Abca17, ATP-binding cassette sub-family A member 17, Mus musculus [E9PX95]

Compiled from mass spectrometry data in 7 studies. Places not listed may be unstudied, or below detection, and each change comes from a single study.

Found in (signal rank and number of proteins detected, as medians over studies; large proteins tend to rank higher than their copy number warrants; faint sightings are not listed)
* calvaria	rank 1900 of 4600 (1 study)
* forearm bone	rank 2900 of 6400 (1 study)
* heart	rank 2800 of 5300 (2 studies, 2300 to 3300)
* pelvis	rank 3200 of 6100 (1 study)
* femur	rank 3500 of 6200 (1 study)
* testis	rank 3900 of 6400 (2 studies, 2400 to 5400)
* colon epithelial cells	rank 5000 of 7700 (1 study)

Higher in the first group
* early diplotene vs late pachytene spermatocytes, in sorted male germ cells from mouse testis: 2.1-fold (n=3)

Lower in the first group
* zygotene vs leptotene spermatocytes, in sorted male germ cells from mouse testis: 4.1-fold (n=3)